== Saccharomyces cerevisiae SEC14 cytosolic factor (SEC14) ==

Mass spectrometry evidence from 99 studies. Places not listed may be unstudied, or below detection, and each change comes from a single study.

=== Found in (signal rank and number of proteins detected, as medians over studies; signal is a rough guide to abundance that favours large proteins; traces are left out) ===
- cultured cells	rank 350 of 2800 (91 studies, middle half 280 to 480)
- meiotic cells	rank 500 of 2600 (1 study)
- colonies	rank 530 of 2500 (1 study)

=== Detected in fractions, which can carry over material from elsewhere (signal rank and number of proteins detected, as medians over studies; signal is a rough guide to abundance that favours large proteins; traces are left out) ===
- cultured cells, nucleus	rank 150 of 3300 (1 study)
- cultured cells, soluble fraction	rank 280 of 2700 (3 studies, 170 to 330)
- cultured cells, cytosol	rank 360 of 2600 (1 study)
- cultured cells, insoluble fraction	rank 410 of 3000 (2 studies, 360 to 460)
- cultured cells, mitochondria	rank 610 of 3300 (2 studies, 380 to 830)
- cultured cells, 24,000 g pellet	rank 640 of 3400 (1 study)
- cultured cells, 12,000 g pellet	rank 660 of 3600 (1 study)
- cultured cells, crude membranes	rank 660 of 3500 (1 study)
- cultured cells, 6,000 g pellet	rank 780 of 4000 (1 study)
- cultured cells, chromatin	rank 820 of 4300 (2 studies, 620 to 1000)
- cultured cells, 78,000 g pellet	rank 780 of 2800 (1 study)
- cultured cells, 1,000 g pellet	rank 1100 of 3900 (1 study)
- cultured cells, 3,000 g pellet	rank 1200 of 3900 (1 study)

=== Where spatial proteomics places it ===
- cytosol	yeast cells

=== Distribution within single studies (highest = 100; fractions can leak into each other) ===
- fractions of cultured cells: whole 100, crude membranes 68, ER membranes, Rtn1 immunoisolation 49, carbonate-washed membranes 28
- fractions of cultured cells: 30 kDa filter retentate 100, 100 kDa filter retentate 60, 50 kDa filter retentate 41
- fractions of cultured cells: cytosol 100, 6,000 g pellet 46, 12,000 g pellet 46, 24,000 g pellet 40, down to 78,000 g pellet 25

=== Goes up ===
- NatA knockout vs wild type, both grown on glycerol, in BY4741 yeast cells: 1.9x (n=3)
- 42 °C for 60 min vs 25 °C, Hsf1-depleted Msn2/4-deleted cells, in Saccharomyces cerevisiae cells: 2x (n=3)
- Hsf1 depletion with Msn2/Msn4 deletion vs wild type, at 37 °C for 60 min, in Saccharomyces cerevisiae cells: 1.9x (n=3)
- 42 °C for 30 min vs 25 °C, control strain, in Saccharomyces cerevisiae anchor-away strain cells: 1.8x (n=3)
- 42 °C for 30 min vs 25 °C, Hsf1-depleted Msn2/4-deleted cells, in Saccharomyces cerevisiae anchor-away strain cells: 1.9x (n=3)
- 10 h vs 0 h in sporulation medium, in diploid SK1 budding yeast cells: 1.6x (n=3)

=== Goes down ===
- nitrogen limitation (C/N 50) vs carbon limitation, in Saccharomyces cerevisiae chemostat cultures at dilution rate 0.2 per hour: 1.5x (n=2)
- 37 °C for 60 min vs 25 °C, wild type, in Saccharomyces cerevisiae cells: 1.6x (n=3)
- ndt80 deletion vs wild type, both at 10 h in sporulation medium, in diploid SK1 budding yeast cells: 1.9x (n=3)

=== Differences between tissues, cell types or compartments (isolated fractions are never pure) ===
- pellet vs supernatant fraction, unstressed, in high-speed sedimentation fractions of cross-linked lysate of Saccharomyces cerevisiae cells expressing Myc-tagged Tpk3: 11x lower (n=3)
- Elo3-isolated ER membranes vs whole cell lysate, in Saccharomyces cerevisiae cells expressing Elo3 bait grown in SCD complete medium: 3x lower (n=3)
- Rtn1-isolated ER membranes vs whole cell lysate, in Saccharomyces cerevisiae cells expressing Rtn1 bait grown in SCD complete medium: 2.3x lower (n=3)